PKM Pyruvate kinase in Canis lupus

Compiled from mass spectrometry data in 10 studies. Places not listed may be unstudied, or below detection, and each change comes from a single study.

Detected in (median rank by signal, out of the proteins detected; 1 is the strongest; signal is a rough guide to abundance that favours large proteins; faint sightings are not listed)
  endothelial colony-forming cells: #98 of 7200 (1 study)
  mammary tumor: #54 of 2000 (1 study)
  MDCK cells (Canis lupus familiaris with Influenza A virus): #49 of 1300 (1 study)
  SI-6 cells (Canis lupus familiaris with Influenza A virus): #53 of 1300 (1 study)
  mammary gland stroma: #85 of 160 (1 study)

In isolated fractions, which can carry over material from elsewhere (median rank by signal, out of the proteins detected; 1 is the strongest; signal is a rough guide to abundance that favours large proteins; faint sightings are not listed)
  ileum, mucus: #31 of 3100 (1 study)
  distal colon, mucus: #34 of 3600 (1 study)
  proximal colon, mucus: #35 of 3200 (1 study)
  cecum, mucus: #38 of 2700 (1 study)
  MDCK cells, extracellular vesicles: #34 of 680 (2 studies, 23 to 45)
  jejunum, mucus: #78 of 3500 (1 study)
  adipose-derived mesenchymal stem cells, culture medium: #33 of 580 (2 studies, 18 to 48)
  dog uterine stromal cells, extracellular vesicles: #65 of 2200 (1 study)
  duodenum, mucus: #110 of 3300 (1 study)